## A0A3Q1LFQ2 – Uncharacterized protein in Bos taurus

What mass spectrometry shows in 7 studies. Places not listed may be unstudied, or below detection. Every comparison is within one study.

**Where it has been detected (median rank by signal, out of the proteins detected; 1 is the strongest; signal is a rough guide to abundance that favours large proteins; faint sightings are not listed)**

• skeletal muscle	rank 9 of 220 (1 study)
• myoblasts	rank 210 of 4800 (1 study)
• corpus luteum	rank 200 of 1700 (1 study)
• endometrial epithelial cells	rank 220 of 1700 (1 study)
• blastocyst	rank 450 of 2000 (1 study)
• submandibular gland	rank 1300 of 3100 (1 study)

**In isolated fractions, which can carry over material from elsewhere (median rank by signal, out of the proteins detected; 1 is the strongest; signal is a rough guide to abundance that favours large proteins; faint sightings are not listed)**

• endometrium, decellularized extracellular matrix	rank 54 of 1900 (1 study)
• ovarian cortex, decellularized extracellular matrix	rank 82 of 1900 (1 study)
• ovarian medulla, decellularized extracellular matrix	rank 110 of 2200 (1 study)
• oviduct, decellularized extracellular matrix	rank 140 of 2500 (1 study)

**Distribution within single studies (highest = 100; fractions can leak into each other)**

• endometrium decellularized extracellular matrix 100, ovarian cortex decellularized extracellular matrix 84, ovarian medulla decellularized extracellular matrix 74, oviduct decellularized extracellular matrix 50

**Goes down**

• pregnancy month >7 vs month 1-2 [corpus luteum of German Fleckvieh dairy cows]: 2.1-fold (n=8)

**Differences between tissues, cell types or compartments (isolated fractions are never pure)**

• endometrium vs oviduct [Bos taurus decellularized extracellular matrix]: 2-fold higher (n=10)